**Mus musculus Interferon-activable protein 202 (Ifi202) [Q9R002]**

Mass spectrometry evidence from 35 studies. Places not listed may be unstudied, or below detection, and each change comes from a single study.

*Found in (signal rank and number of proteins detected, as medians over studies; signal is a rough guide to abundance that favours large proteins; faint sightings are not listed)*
  N9 microglia [rank 870 of 6300 (1 study)]
  cortical thymic epithelial cells [rank 660 of 2900 (1 study)]
  NCU10K cells [rank 870 of 3600 (1 study)]
  cornea [rank 540 of 1000 (2 studies, 530 to 550)]
  RAW264.7 cells [rank 1300 of 3800 (2 studies, 420 to 2100)]
  NIH-3T3 cells [rank 1700 of 5700 (5 studies, 960 to 3200)]
  lung fibroblasts [rank 1900 of 7100 (1 study)]
  saliva [rank 1300 of 2700 (1 study)]
  paw skin [rank 2300 of 6900 (2 studies, 2200 to 2400)]
  3T3-L1 adipocytes [rank 1500 of 3000 (1 study)]
  C2C12 myotubes [rank 2300 of 5400 (2 studies, 670 to 4000)]
  iKras PDAC cells [rank 2700 of 5100 (1 study)]
  MEF cells [rank 3000 of 5100 (1 study)]
  subcutaneous white adipose tissue [rank 3300 of 6100 (1 study)]
  gonadal adipose tissue [rank 3600 of 6400 (1 study)]
  mammary xenograft tumor (Homo sapiens with Mus musculus) [rank 4200 of 8100 (1 study)]
  small cell lung cancer cells [rank 3700 of 5700 (1 study)]
  C2C12 cells [rank 4600 of 7200 (1 study)]

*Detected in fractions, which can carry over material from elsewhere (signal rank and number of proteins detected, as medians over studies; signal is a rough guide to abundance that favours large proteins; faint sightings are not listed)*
  RAW264.7 osteoclast-like cells, extracellular vesicles [rank 160 of 610 (1 study)]

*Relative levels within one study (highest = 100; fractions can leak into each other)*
  paw skin 100
  fractions of 4T1 cells: large extracellular vesicles 100, small extracellular vesicles 98, 2800 g pellet 82, blebbisomes 50, down to motile vesicles 16

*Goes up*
  Mycobacterium tuberculosis infection (MOI 5, 24 h) vs uninfected — J774.2 mouse macrophage cells — 12× (n=3)
  unilateral ureteral obstruction vs sham operation — kidney of adult mice — quantified only in UUO (n=5)
  Erk1 R84H vs wild-type Erk1, day 1 — NIH3T3 mouse fibroblast stable clones expressing human Erk1 — 3.3× (n=3)
  Erk1 R84S vs wild-type Erk1, day 3 — NIH3T3 mouse fibroblast stable clones expressing human Erk1 — 2.4× (n=3)
  Erk1 R84H vs wild-type Erk1, day 3 — NIH3T3 mouse fibroblast stable clones expressing human Erk1 — 4.2× (n=3)
  IFN-γ and LPS (24 h) vs untreated — mouse RAW264.7 macrophage cell line — 11× (n=3, technical repeats)
  LPS vs untreated, in ROSA control knockout cells — RAW264.7-Dox-Cas9 mouse macrophage cells with Cas9 induced by doxycycline — 20× (n=3)
  imiquimod with vehicle gel vs vehicle gel only — back skin of adult mice — 1.6× (n=6)
  corneal abrasion (18 h) vs basal, in Pax6+/+ mice — tears of adult female mice — 1.5× (n=5)

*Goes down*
  450 mOsm/l medium vs 350 mOsm/l control, both at 37 °C — quiescent primary lung fibroblasts from mice, grown to confluence in culture — 1.5× (n=2)

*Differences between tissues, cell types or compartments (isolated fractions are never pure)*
  MoVes vs small EVs — extracellular vesicles from mouse 4T1 breast cancer cells — 5.4× lower (n=3)
  MoVes vs large EVs — extracellular vesicles from mouse 4T1 breast cancer cells — 6.6× lower (n=3)

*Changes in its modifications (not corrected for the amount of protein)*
  S151 phosphorylation (Q9R002): 32 °C vs 37 °C, both in 350 mOsm/l medium — quiescent primary lung fibroblasts from mice, grown to confluence in culture — 1.9× lower (n=2)
  S275 phosphorylation (Q9R002): full-length Fgfr2 overexpression vs GFP — mouse NMuMG mammary epithelial cells stably expressing the indicated construct — 1.7× higher (n=4)
  S37 phosphorylation (Q9R002): BCNU and auranofin (2 h) vs untreated, both without insulin — 3T3-L1 adipocytes differentiated in culture from fibroblasts — 2.3× lower (n=4)
  S37 phosphorylation (Q9R002): dexamethasone vs untreated, both insulin-stimulated — mouse 3T3-L1 adipocytes differentiated in culture — 3.8× lower (n=4)
  S37 phosphorylation (Q9R002): TNF vs untreated, both insulin-stimulated — mouse 3T3-L1 adipocytes differentiated in culture — 8.8× higher (n=4)
  S37 phosphorylation (Q9R002): TNF vs untreated, both unstimulated — mouse 3T3-L1 adipocytes differentiated in culture — 6.2× higher (n=4)